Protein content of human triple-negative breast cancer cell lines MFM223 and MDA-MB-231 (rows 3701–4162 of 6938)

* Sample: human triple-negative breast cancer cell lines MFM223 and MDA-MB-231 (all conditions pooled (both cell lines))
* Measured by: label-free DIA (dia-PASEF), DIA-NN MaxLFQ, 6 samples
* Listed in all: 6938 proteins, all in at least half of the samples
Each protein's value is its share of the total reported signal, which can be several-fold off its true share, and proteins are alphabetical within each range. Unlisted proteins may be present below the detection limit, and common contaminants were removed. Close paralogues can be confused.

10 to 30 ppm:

| Gene | Description |
| --- | --- |
| AAGAB | Alpha- and gamma-adaptin-binding protein p34 |
| ABCC1 | Multidrug resistance-associated protein 1 |
| ABT1 | Activator of basal transcription 1 |
| ACADSB | Short/branched chain specific acyl-CoA dehydrogenase, mitochondrial |
| ACTR8 | Actin-related protein 8 |
| ADAT3 | Probable inactive tRNA-specific adenosine deaminase-like protein 3 |
| ADGRG1 | Adhesion G-protein coupled receptor G1 |
| ADPGK | ADP-dependent glucokinase |
| AGK | Acylglycerol kinase, mitochondrial |
| AGPAT3 | 1-acyl-sn-glycerol-3-phosphate acyltransferase gamma |
| AGTRAP | Type-1 angiotensin II receptor-associated protein |
| AK3 | GTP:AMP phosphotransferase AK3, mitochondrial |
| AKAP8 | A-kinase anchor protein 8 |
| AKT1 | RAC-alpha serine/threonine-protein kinase |
| ANAPC1 | Anaphase-promoting complex subunit 1 |
| ANAPC4 | Anaphase-promoting complex subunit 4 |
| ANKRD28 | Serine/threonine-protein phosphatase 6 regulatory ankyrin repeat subunit A |
| ANKRD40 | Ankyrin repeat domain-containing protein 40 |
| ANKRD52 | Serine/threonine-protein phosphatase 6 regulatory ankyrin repeat subunit C |
| ANKZF1 | tRNA endonuclease ANKZF1 |
| APLF | Aprataxin and PNK-like factor |
| ARG2 | Arginase-2, mitochondrial |
| ARHGAP12 | Rho GTPase-activating protein 12 |
| ARHGAP35 | Rho GTPase-activating protein 35 |
| ARHGAP45 | Rho GTPase-activating protein 45 |
| ARIH2 | E3 ubiquitin-protein ligase ARIH2 |
| ARMC8 | Armadillo repeat-containing protein 8 |
| ASAP1 | Arf-GAP with SH3 domain, ANK repeat and PH domain-containing protein 1 |
| ASAP2 | Arf-GAP with SH3 domain, ANK repeat and PH domain-containing protein 2 |
| ASPM | Abnormal spindle-like microcephaly-associated protein |
| ATAD2 | ATPase family AAA domain-containing protein 2 |
| ATG101 | Autophagy-related protein 101 |
| ATG2A | Autophagy-related protein 2 homolog A |
| ATG9A | Autophagy-related protein 9A |
| ATP6V1H | V-type proton ATPase subunit H |
| ATRN | Attractin |
| ATXN3 | Ataxin-3 |
| B3GALT6 | Beta-1,3-galactosyltransferase 6 |
| BAG4 | BAG family molecular chaperone regulator 4 |
| BCL2L12 | Bcl-2-like protein 12 |
| BDP1 | Transcription factor TFIIIB component B'' homolog |
| BIRC2 | Baculoviral IAP repeat-containing protein 2 |
| BOD1L1 | Biorientation of chromosomes in cell division protein 1-like 1 |
| BORCS7 | BLOC-1-related complex subunit 7 |
| BRD7 | Bromodomain-containing protein 7 |
| BTN2A1 | Butyrophilin subfamily 2 member A1 |
| BUB1B | Mitotic checkpoint serine/threonine-protein kinase BUB1 beta |
| C11orf54 | Ester hydrolase C11orf54 |
| C1orf52 | UPF0690 protein C1orf52 |
| C2CD2L | Phospholipid transfer protein C2CD2L |
| C7orf25 | UPF0415 protein C7orf25 |
| CAMSAP2 | Calmodulin-regulated spectrin-associated protein 2 |
| CAPN7 | Calpain-7 |
| CARS2 | Probable cysteine--tRNA ligase, mitochondrial |
| CAVIN2 | Caveolae-associated protein 2 |
| CCDC127 | Coiled-coil domain-containing protein 127 |
| CCDC137 | Coiled-coil domain-containing protein 137 |
| CCDC97 | Coiled-coil domain-containing protein 97 |
| CCM2 | Cerebral cavernous malformations 2 protein |
| CCNH | Cyclin-H |
| CD74 | HLA class II histocompatibility antigen gamma chain |
| CDC23 | Cell division cycle protein 23 homolog |
| CDCA3 | Cell division cycle-associated protein 3 |
| CDH11 | Cadherin-11 |
| CDK12 | Cyclin-dependent kinase 12 |
| CERS6 | Ceramide synthase 6 |
| CFL2 | Cofilin-2 |
| CGAS | Cyclic GMP-AMP synthase |
| CHEK1 | Serine/threonine-protein kinase Chk1 |
| CHEK2 | Serine/threonine-protein kinase Chk2 |
| CHST14 | Carbohydrate sulfotransferase 14 |
| CHUK | Inhibitor of nuclear factor kappa-B kinase subunit alpha |
| CIAO3 | Cytosolic iron-sulfur assembly component 3 |
| CIC | Protein capicua homolog |
| CIT | Citron Rho-interacting kinase |
| CMIP | C-Maf-inducing protein |
| COASY | Bifunctional coenzyme A synthase |
| COG2 | Conserved oligomeric Golgi complex subunit 2 |
| COL13A1 | Collagen alpha-1(XIII) chain |
| COMMD10 | COMM domain-containing protein 10 |
| COQ5 | 2-methoxy-6-polyprenyl-1,4-benzoquinol methylase, mitochondrial |
| COX11 | Cytochrome c oxidase assembly protein COX11, mitochondrial |
| COX15 | Heme A synthase COX15 |
| CPE | Carboxypeptidase E |
| CRELD2 | Protein disulfide isomerase CRELD2 |
| CRIM1 | Cysteine-rich motor neuron 1 protein |
| CRLF3 | Cytokine receptor-like factor 3 |
| CROT | Peroxisomal carnitine O-octanoyltransferase |
| CRYZL1 | Quinone oxidoreductase-like protein 1 |
| CUTC | Copper homeostasis protein cutC homolog |
| CUX1 | Protein CASP |
| DAPK3 | Death-associated protein kinase 3 |
| DCP1A | mRNA-decapping enzyme 1A |
| DDX59 | Probable ATP-dependent RNA helicase DDX59 |
| DERA | Deoxyribose-phosphate aldolase |
| DHRS1 | Dehydrogenase/reductase SDR family member 1 |
| DHX57 | Putative ATP-dependent RNA helicase DHX57 |
| DHX8 | ATP-dependent RNA helicase DHX8 |
| DIPK2A | Divergent protein kinase domain 2A |
| DLG3 | Disks large homolog 3 |
| DLGAP4 | Disks large-associated protein 4 |
| DPH1 | 2-(3-amino-3-carboxypropyl)histidine synthase subunit 1 |
| DSCC1 | Sister chromatid cohesion protein DCC1 |
| DSN1 | Kinetochore-associated protein DSN1 homolog |
| EDIL3 | EGF-like repeat and discoidin I-like domain-containing protein 3 |
| EIF4EBP1 | Eukaryotic translation initiation factor 4E-binding protein 1 |
| EIPR1 | EARP and GARP complex-interacting protein 1 |
| ELAPOR1 | Endosome/lysosome-associated apoptosis and autophagy regulator 1 |
| ELOA | Elongin-A |
| EML2 | Echinoderm microtubule-associated protein-like 2 |
| EML3 | Echinoderm microtubule-associated protein-like 3 |
| ENPP1 | Ectonucleotide pyrophosphatase/phosphodiesterase family member 1 |
| EPB41L4A | Band 4.1-like protein 4A |
| EPHB2 | Ephrin type-B receptor 2 |
| EPHX2 | Bifunctional epoxide hydrolase 2 |
| ERBB2 | Receptor tyrosine-protein kinase erbB-2 |
| ERBIN | Erbin |
| ERF | ETS domain-containing transcription factor ERF |
| ESF1 | ESF1 homolog |
| ESRP1 | Epithelial splicing regulatory protein 1 |
| ETFDH | Electron transfer flavoprotein-ubiquinone oxidoreductase, mitochondrial |
| EVI5 | Ecotropic viral integration site 5 protein homolog |
| F2RL1 | Proteinase-activated receptor 2 |
| FAIM | Fas apoptotic inhibitory molecule 1 |
| FAM234A | Protein FAM234A |
| FAM76B | Protein FAM76B |
| FAM8A1 | Protein FAM8A1 |
| FAM91A1 | Protein FAM91A1 |
| FARP1 | FERM, ARHGEF and pleckstrin domain-containing protein 1 |
| FBXL18 | F-box/LRR-repeat protein 18 |
| FBXW9 | F-box/WD repeat-containing protein 9 |
| FECH | Ferrochelatase, mitochondrial |
| FEZ2 | Fasciculation and elongation protein zeta-2 |
| FN1 | Fibronectin |
| FNDC3B | Fibronectin type III domain-containing protein 3B |
| FNTB | Protein farnesyltransferase subunit beta |
| FUCA1 | Tissue alpha-L-fucosidase |
| FUNDC2 | FUN14 domain-containing protein 2 |
| FXN | Frataxin, mitochondrial |
| GABARAPL2 | Gamma-aminobutyric acid receptor-associated protein-like 2 |
| GCLC | Glutamate--cysteine ligase catalytic subunit |
| GDF15 | Growth/differentiation factor 15 |
| GGNBP2 | Gametogenetin-binding protein 2 |
| GGPS1 | Geranylgeranyl pyrophosphate synthase |
| GINS2 | DNA replication complex GINS protein PSF2 |
| GIT1 | ARF GTPase-activating protein GIT1 |
| GIT2 | ARF GTPase-activating protein GIT2 |
| GLCE | D-glucuronyl C5-epimerase |
| GLE1 | mRNA export factor GLE1 |
| GLUL | Glutamine synthetase |
| GM2A | Ganglioside GM2 activator |
| GMEB1 | Glucocorticoid modulatory element-binding protein 1 |
| GNE | Bifunctional UDP-N-acetylglucosamine 2-epimerase/N-acetylmannosamine kinase |
| GOLGA1 | Golgin subfamily A member 1 |
| GOLGA7 | Golgin subfamily A member 7 |
| GOSR2 | Golgi SNAP receptor complex member 2 |
| GPCPD1 | Glycerophosphocholine phosphodiesterase GPCPD1 |
| GPN1 | GPN-loop GTPase 1 |
| GTF2H4 | General transcription factor IIH subunit 4 |
| GULP1 | PTB domain-containing engulfment adapter protein 1 |
| HACL1 | 2-hydroxyacyl-CoA lyase 1 |
| HAUS5 | HAUS augmin-like complex subunit 5 |
| HAUS6 | HAUS augmin-like complex subunit 6 |
| HDDC2 | 5'-deoxynucleotidase HDDC2 |
| HEATR5B | HEAT repeat-containing protein 5B |
| HIKESHI | Protein Hikeshi |
| HLA-DRB1 | HLA class II histocompatibility antigen, DRB1 beta chain |
| HLCS | Biotin--protein ligase |
| HMCES | Abasic site processing protein HMCES |
| HNMT | Histamine N-methyltransferase |
| HNRNPLL | Heterogeneous nuclear ribonucleoprotein L-like |
| HOMER3 | Homer protein homolog 3 |
| HOOK1 | Protein Hook homolog 1 |
| HPS3 | BLOC-2 complex member HPS3 |
| HSDL1 | Inactive hydroxysteroid dehydrogenase-like protein 1 |
| HTT | Huntingtin |
| IDH3G | Isocitrate dehydrogenase [NAD] subunit gamma, mitochondrial |
| IFT52 | Intraflagellar transport protein 52 homolog |
| IFT88 | Intraflagellar transport protein 88 homolog |
| IKBKB | Inhibitor of nuclear factor kappa-B kinase subunit beta |
| IL6ST | Interleukin-6 receptor subunit beta |
| ILVBL | 2-hydroxyacyl-CoA lyase 2 |
| IMPA2 | Inositol monophosphatase 2 |
| INTS10 | Integrator complex subunit 10 |
| INTS4 | Integrator complex subunit 4 |
| INTS5 | Integrator complex subunit 5 |
| INTS7 | Integrator complex subunit 7 |
| IREB2 | Iron-responsive element-binding protein 2 |
| IRF6 | Interferon regulatory factor 6 |
| ISCA1 | Iron-sulfur cluster assembly 1 homolog, mitochondrial |
| ISCU | Iron-sulfur cluster assembly enzyme ISCU |
| ISOC2 | Isochorismatase domain-containing protein 2 |
| ITGAV | Integrin alpha-V |
| JUNB | Transcription factor JunB |
| KIF13A | Kinesin-like protein KIF13A |
| KLC4 | Kinesin light chain 4 |
| KLHDC4 | Kelch domain-containing protein 4 |
| L2HGDH | L-2-hydroxyglutarate dehydrogenase, mitochondrial |
| LAMA5 | Laminin subunit alpha-5 |
| LANCL2 | LanC-like protein 2 |
| LAS1L | Ribosomal biogenesis protein LAS1L |
| LATS1 | Serine/threonine-protein kinase LATS1 |
| LENG9 | Leukocyte receptor cluster member 9 |
| LGALS3BP | Galectin-3-binding protein |
| LIMD1 | LIM domain-containing protein 1 |
| LIN7A | Protein lin-7 homolog A |
| LPCAT3 | Lysophospholipid acyltransferase 5 |
| LRP1 | Prolow-density lipoprotein receptor-related protein 1 |
| LSR | Lipolysis-stimulated lipoprotein receptor |
| LTBP1 | Latent-transforming growth factor beta-binding protein 1 |
| LUC7L3 | Luc7-like protein 3 |
| LZTFL1 | Leucine zipper transcription factor-like protein 1 |
| MACROH2A2 | Core histone macro-H2A.2 |
| MAOA | Amine oxidase [flavin-containing] A |
| MAP2 | Microtubule-associated protein 2 |
| MAP4K5 | Mitogen-activated protein kinase kinase kinase kinase 5 |
| MARCHF5 | E3 ubiquitin-protein ligase MARCHF5 |
| MASTL | Serine/threonine-protein kinase greatwall |
| MCAT | Malonyl-CoA-acyl carrier protein transacylase, mitochondrial |
| MDN1 | Midasin |
| MELK | Maternal embryonic leucine zipper kinase |
| MELTF | Melanotransferrin |
| MEN1 | Menin |
| MGRN1 | E3 ubiquitin-protein ligase MGRN1 |
| MICU2 | Calcium uptake protein 2, mitochondrial |
| MIER1 | Mesoderm induction early response protein 1 |
| MON2 | Protein MON2 homolog |
| MRPL42 | Large ribosomal subunit protein mL42 |
| MRPL46 | Large ribosomal subunit protein mL46 |
| MRPL48 | Large ribosomal subunit protein mL48 |
| MRPL55 | Large ribosomal subunit protein mL55 |
| MT-ND5 | NADH-ubiquinone oxidoreductase chain 5 |
| MTHFR | Methylenetetrahydrofolate reductase (NADPH) |
| MYCBP2 | E3 ubiquitin-protein ligase MYCBP2 |
| MYO1D | Unconventional myosin-Id |
| MYORG | Myogenesis-regulating glycosidase |
| NAA16 | N-alpha-acetyltransferase 16, NatA auxiliary subunit |
| NADK | NAD kinase |
| NAPRT | Nicotinate phosphoribosyltransferase |
| NCAPD3 | Condensin-2 complex subunit D3 |
| NCAPG2 | Condensin-2 complex subunit G2 |
| NCAPH2 | Condensin-2 complex subunit H2 |
| NCBP3 | Nuclear cap-binding protein subunit 3 |
| NCKIPSD | NCK-interacting protein with SH3 domain |
| NDUFA7 | NADH dehydrogenase [ubiquinone] 1 alpha subcomplex subunit 7 |
| NECAP1 | Adaptin ear-binding coat-associated protein 1 |
| NECTIN4 | Nectin-4 |
| NEDD1 | Protein NEDD1 |
| NFATC2 | Nuclear factor of activated T-cells, cytoplasmic 2 |
| NHSL3 | NHS-like protein 3 |
| NISCH | Nischarin |
| NKIRAS1 | NF-kappa-B inhibitor-interacting Ras-like protein 1 |
| NMES1 | Normal mucosa of esophagus-specific gene 1 protein |
| NOB1 | RNA-binding protein NOB1 |
| NOP53 | Ribosome biogenesis protein NOP53 |
| NOTCH2 | Neurogenic locus notch homolog protein 2 |
| NR3C1 | Glucocorticoid receptor |
| NRBF2 | Nuclear receptor-binding factor 2 |
| NRDE2 | Nuclear exosome regulator NRDE2 |
| NSD2 | Histone-lysine N-methyltransferase NSD2 |
| NSMCE3 | Non-structural maintenance of chromosomes element 3 homolog |
| NTHL1 | Endonuclease III-like protein 1 |
| NTMT1 | N-terminal Xaa-Pro-Lys N-methyltransferase 1 |
| ORC2 | Origin recognition complex subunit 2 |
| OSBPL1A | Oxysterol-binding protein-related protein 1 |
| OSBPL9 | Oxysterol-binding protein-related protein 9 |
| PACSIN1 | Protein kinase C and casein kinase substrate in neurons protein 1 |
| PARD6B | Partitioning defective 6 homolog beta |
| PAXBP1 | PAX3- and PAX7-binding protein 1 |
| PCCA | Propionyl-CoA carboxylase alpha chain, mitochondrial |
| PCTP | Phosphatidylcholine transfer protein |
| PDE4DIP | Myomegalin |
| PDK1 | [Pyruvate dehydrogenase (acetyl-transferring)] kinase isozyme 1, mitochondrial |
| PDPR | Pyruvate dehydrogenase phosphatase regulatory subunit, mitochondrial |
| PEX16 | Peroxisomal membrane protein PEX16 |
| PFKFB4 | 6-phosphofructo-2-kinase/fructose-2,6-bisphosphatase 4 |
| PGM2L1 | Glucose 1,6-bisphosphate synthase |
| PHACTR4 | Phosphatase and actin regulator 4 |
| PHC3 | Polyhomeotic-like protein 3 |
| PHF1 | PHD finger protein 1 |
| PHF14 | PHD finger protein 14 |
| PHKA1 | Phosphorylase b kinase regulatory subunit alpha, skeletal muscle isoform |
| PHLDB2 | Pleckstrin homology-like domain family B member 2 |
| PHRF1 | PHD and RING finger domain-containing protein 1 |
| PI4KA | Phosphatidylinositol 4-kinase alpha |
| PIBF1 | Progesterone-induced-blocking factor 1 |
| PICK1 | PRKCA-binding protein |
| PIK3CB | Phosphatidylinositol 4,5-bisphosphate 3-kinase catalytic subunit beta isoform |
| PINX1 | PIN2/TERF1-interacting telomerase inhibitor 1 |
| PIP5K1A | Phosphatidylinositol 4-phosphate 5-kinase type-1 alpha |
| PLEKHA1 | Pleckstrin homology domain-containing family A member 1 |
| PLEKHA7 | Pleckstrin homology domain-containing family A member 7 |
| PLEKHB2 | Pleckstrin homology domain-containing family B member 2 |
| PLGRKT | Plasminogen receptor (KT) |
| PMS2 | Mismatch repair endonuclease PMS2 |
| POGLUT2 | Protein O-glucosyltransferase 2 |
| POGZ | Pogo transposable element with ZNF domain |
| POLB | DNA polymerase beta |
| POLE2 | DNA polymerase epsilon subunit 2 |
| POLG2 | DNA polymerase subunit gamma-2 |
| POLR2E | DNA-directed RNA polymerases I, II, and III subunit RPABC1 |
| POLR3B | DNA-directed RNA polymerase III subunit RPC2 |
| POMGNT2 | Protein O-linked-mannose beta-1,4-N-acetylglucosaminyltransferase 2 |
| PPFIA1 | Liprin-alpha-1 |
| PPM1B | Protein phosphatase 1B |
| PPM1F | Protein phosphatase 1F |
| PPP2R5C | Serine/threonine-protein phosphatase 2A 56 kDa regulatory subunit gamma isoform |
| PRIM2 | DNA primase large subunit |
| PRKAB1 | 5'-AMP-activated protein kinase subunit beta-1 |
| PRKAG2 | 5'-AMP-activated protein kinase subunit gamma-2 |
| PRPSAP2 | Phosphoribosyl pyrophosphate synthase-associated protein 2 |
| PTPN14 | Tyrosine-protein phosphatase non-receptor type 14 |
| PUM3 | Pumilio homolog 3 |
| PXK | PX domain-containing protein kinase-like protein |
| RABGEF1 | Rab5 GDP/GTP exchange factor |
| RBBP9 | Serine hydrolase RBBP9 |
| RBM12B | RNA-binding protein 12B |
| RBM33 | RNA-binding protein 33 |
| RBM5 | RNA-binding protein 5 |
| RBM6 | RNA-binding protein 6 |
| RBMX2 | RNA-binding motif protein, X-linked 2 |
| RECQL5 | ATP-dependent DNA helicase Q5 |
| REL | Proto-oncogene c-Rel |
| REPIN1 | DNA-binding protein REPIN1 |
| REXO4 | RNA exonuclease 4 |
| RFC1 | Replication factor C subunit 1 |
| RFX5 | DNA-binding protein RFX5 |
| RHOG | Rho-related GTP-binding protein RhoG |
| RICTOR | Rapamycin-insensitive companion of mTOR |
| RIDA | 2-iminobutanoate/2-iminopropanoate deaminase |
| RIOX1 | Ribosomal oxygenase 1 |
| RIPOR1 | Rho family-interacting cell polarization regulator 1 |
| RNASEH2B | Ribonuclease H2 subunit B |
| RNF181 | E3 ubiquitin-protein ligase RNF181 |
| RNF2 | E3 ubiquitin-protein ligase RING2 |
| RNF25 | E3 ubiquitin-protein ligase RNF25 |
| ROR1 | Inactive tyrosine-protein kinase transmembrane receptor ROR1 |
| RPAP3 | RNA polymerase II-associated protein 3 |
| RPF2 | Ribosome production factor 2 homolog |
| RPIA | Ribose-5-phosphate isomerase |
| RPL23 | Large ribosomal subunit protein uL14 |
| RPS6KA1 | Ribosomal protein S6 kinase alpha-1 |
| RRM2B | Ribonucleoside-diphosphate reductase subunit M2 B |
| RRP8 | Ribosomal RNA-processing protein 8 |
| RTKN2 | Rhotekin-2 |
| RUSC1 | AP-4 complex accessory subunit RUSC1 |
| SAP130 | Histone deacetylase complex subunit SAP130 |
| SARS2 | Serine--tRNA ligase, mitochondrial |
| SBNO1 | Protein strawberry notch homolog 1 |
| SCNM1 | Sodium channel modifier 1 |
| SCPEP1 | Retinoid-inducible serine carboxypeptidase |
| SDE2 | Splicing regulator SDE2 |
| SDF2L1 | Stromal cell-derived factor 2-like protein 1 |
| SELENOO | Protein adenylyltransferase SelO, mitochondrial |
| SEPTIN2 | Septin-2 |
| SH2D4A | SH2 domain-containing protein 4A |
| SHROOM2 | Protein Shroom2 |
| SIRT6 | NAD-dependent protein deacylase sirtuin-6 |
| SKIC3 | Superkiller complex protein 3 |
| SKP2 | S-phase kinase-associated protein 2 |
| SLC12A4 | Solute carrier family 12 member 4 |
| SLC25A33 | Solute carrier family 25 member 33 |
| SLC27A2 | Long-chain fatty acid transport protein 2 |
| SLC38A1 | Sodium-coupled neutral amino acid symporter 1 |
| SLC38A10 | Solute carrier family 38 member 10 |
| SLC6A6 | Sodium- and chloride-dependent taurine transporter |
| SMARCB1 | SWI/SNF-related matrix-associated actin-dependent regulator of chromatin subfamily B member 1 |
| SMG1 | Serine/threonine-protein kinase SMG1 |
| SMG8 | Nonsense-mediated mRNA decay factor SMG8 |
| SP110 | Sp110 nuclear body protein |
| SPATS2 | Spermatogenesis-associated serine-rich protein 2 |
| SPDL1 | Protein Spindly |
| SPEN | Msx2-interacting protein |
| SPG21 | Maspardin |
| SPPL2B | Signal peptide peptidase-like 2B |
| SRBD1 | S1 RNA-binding domain-containing protein 1 |
| SRGAP2 | SLIT-ROBO Rho GTPase-activating protein 2 |
| SRSF11 | Serine/arginine-rich splicing factor 11 |
| SS18 | Protein SSXT |
| ST3GAL4 | CMP-N-acetylneuraminate-beta-galactosamide-alpha-2,3-sialyltransferase 4 |
| STAM2 | Signal transducing adapter molecule 2 |
| STARD3NL | STARD3 N-terminal-like protein |
| STAT2 | Signal transducer and activator of transcription 2 |
| STAT5A/STAT5B | Signal transducer and activator of transcription 5A |
| STK11IP | Serine/threonine-protein kinase 11-interacting protein |
| STX3 | Syntaxin-3 |
| SULT1A3/SULT1A4 | Sulfotransferase 1A3 |
| SURF6 | Surfeit locus protein 6 |
| SYMPK | Symplekin |
| SYNRG | Synergin gamma |
| TAB1 | TGF-beta-activated kinase 1 and MAP3K7-binding protein 1 |
| TARBP2 | RISC-loading complex subunit TARBP2 |
| TASOR | Protein TASOR |
| TBC1D13 | TBC1 domain family member 13 |
| TCIRG1 | V-type proton ATPase 116 kDa subunit a 3 |
| TDP1 | Tyrosyl-DNA phosphodiesterase 1 |
| TERF2 | Telomeric repeat-binding factor 2 |
| TFAP2A | Transcription factor AP-2-alpha |
| TFDP1 | Transcription factor Dp-1 |
| THADA | tRNA (32-2'-O)-methyltransferase regulator THADA |
| TIMELESS | Protein timeless homolog |
| TIMM21 | Mitochondrial import inner membrane translocase subunit Tim21 |
| TIMM23 | Mitochondrial import inner membrane translocase subunit Tim23 |
| TIMP2 | Metalloproteinase inhibitor 2 |
| TJAP1 | Tight junction-associated protein 1 |
| TM9SF1 | Transmembrane 9 superfamily member 1 |
| TMED1 | Transmembrane emp24 domain-containing protein 1 |
| TMEM209 | Transmembrane protein 209 |
| TMEM223 | Transmembrane protein 223 |
| TMEM87A | Transmembrane protein 87A |
| TMEM87B | Transmembrane protein 87B |
| TNFRSF10A | Tumor necrosis factor receptor superfamily member 10A |
| TNRC6B | Trinucleotide repeat-containing gene 6B protein |
| TNS2 | Tensin-2 |
| TOR1B | Torsin-1B |
| TOR4A | Torsin-4A |
| TPRN | Taperin |
| TRADD | Tumor necrosis factor receptor type 1-associated DEATH domain protein |
| TRIAP1 | TP53-regulated inhibitor of apoptosis 1 |
| TRIM11 | E3 ubiquitin-protein ligase TRIM11 |
| TRIM21 | E3 ubiquitin-protein ligase TRIM21 |
| TRIM27 | Zinc finger protein RFP |
| TRIM5 | Tripartite motif-containing protein 5 |
| TRIOBP | TRIO and F-actin-binding protein |
| TRIP4 | Activating signal cointegrator 1 |
| TRPT1 | tRNA 2'-phosphotransferase 1 |
| TSC2 | Tuberin |
| TSC22D4 | TSC22 domain family protein 4 |
| TSEN2 | tRNA-splicing endonuclease subunit Sen2 |
| TSEN54 | tRNA-splicing endonuclease subunit Sen54 |
| TTC9 | Tetratricopeptide repeat protein 9A |
| UBASH3A | Ubiquitin-associated and SH3 domain-containing protein A |
| UBE2H | Ubiquitin-conjugating enzyme E2 H |
| UBXN6 | UBX domain-containing protein 6 |
| UCKL1 | Uridine-cytidine kinase-like 1 |
| UFSP2 | Ufm1-specific protease 2 |
| UNC119B | Protein unc-119 homolog B |
| UPRT | Uracil phosphoribosyltransferase homolog |
| USF1 | Upstream stimulatory factor 1 |
| USP19 | Ubiquitin carboxyl-terminal hydrolase 19 |
| USP36 | Ubiquitin carboxyl-terminal hydrolase 36 |
| USP4 | Ubiquitin carboxyl-terminal hydrolase 4 |
| USP9Y | Ubiquitin carboxyl-terminal hydrolase 9Y |
| VAV2 | Guanine nucleotide exchange factor VAV2 |
| VIRMA | Protein virilizer homolog |
| WAC | WW domain-containing adapter protein with coiled-coil |
| WASL | Actin nucleation-promoting factor WASL |
| WDR41 | WD repeat-containing protein 41 |
| WDR45 | WD repeat domain phosphoinositide-interacting protein 4 |
| WDR48 | WD repeat-containing protein 48 |
| WDR62 | WD repeat-containing protein 62 |
| XPO6 | Exportin-6 |
| XRCC4 | DNA repair protein XRCC4 |
| XRN1 | 5'-3' exoribonuclease 1 |
| ZC3HAV1L | Zinc finger CCCH-type antiviral protein 1-like |
| ZDHHC13 | Palmitoyltransferase ZDHHC13 |
| ZDHHC5 | Palmitoyltransferase ZDHHC5 |
| ZFP36L2 | mRNA decay activator protein ZFP36L2 |
| ZNF503 | Zinc finger protein 503 |
| ZNF546 | Zinc finger protein 546 |
| ZNF687 | Zinc finger protein 687 |
| ZNRD2 | Protein ZNRD2 |